Title: A0A287H0L0 Uncharacterized protein, Hordeum vulgare

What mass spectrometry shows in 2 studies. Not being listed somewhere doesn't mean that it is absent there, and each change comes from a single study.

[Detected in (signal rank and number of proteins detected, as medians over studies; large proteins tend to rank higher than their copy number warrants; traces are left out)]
- shoot	rank 8 of 1800 (1 study)
- root	rank 160 of 1900 (1 study)
- root tip	rank 320 of 3900 (1 study)

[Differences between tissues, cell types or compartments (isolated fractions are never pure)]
- Hordeum vulgare | shoot vs root, untreated | 10-fold higher (n=3)